**Annexin (LOC123092520) in Triticum aestivum**

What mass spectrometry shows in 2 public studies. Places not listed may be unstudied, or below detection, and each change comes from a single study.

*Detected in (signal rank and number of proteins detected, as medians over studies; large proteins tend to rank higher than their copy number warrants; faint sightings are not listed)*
• root	#440 of 6100 (1 study)
• leaf	#2200 of 4100 (1 study)

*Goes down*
• leaves of hydroponically grown wheat seedlings (cultivar Leningradskaya 6) | drought (20% PEG-6000, 8 days) vs control | 1.6× (n=3)